## Chlorocebus sabaeus OCRL inositol polyphosphate-5-phosphatase (OCRL)

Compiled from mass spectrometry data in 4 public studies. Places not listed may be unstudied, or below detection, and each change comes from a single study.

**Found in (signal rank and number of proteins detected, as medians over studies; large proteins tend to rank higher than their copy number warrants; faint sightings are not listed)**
- Vero E6 cells | no. 1600 of 5100 (2 studies, 1400 to 1900)
- Vero E6 cells (Chlorocebus sabaeus with Severe acute respiratory syndrome coronavirus 2) | no. 1700 of 4400 (3 studies, 1200 to 2200)
- COS-7 cells | no. 3000 of 7900 (1 study)